== DGDG 18:1_18:3 ==

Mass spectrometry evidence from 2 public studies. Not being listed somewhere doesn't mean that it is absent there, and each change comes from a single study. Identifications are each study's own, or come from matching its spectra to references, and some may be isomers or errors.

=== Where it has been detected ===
- aerial parts (Arabidopsis thaliana)	1 study
- shoot (Arabidopsis thaliana)	1 study
- fruit (Fragaria x ananassa)	1 study
- leaf (Lactuca sativa)	1 study
- fruit (Malus domestica)	1 study
- feces (Mus musculus)	1 study
- leaf (Ocimum basilicum)	1 study
- aerial parts (Oryza sativa)	1 study
- aerial parts (Solanum melongena)	1 study

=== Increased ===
- heat stress (38 °C, 1 day) vs control (22 °C) — upper-ground parts of 17-day-old Arabidopsis thaliana Col-0 plants grown on agar plates — 2.5× (n=3)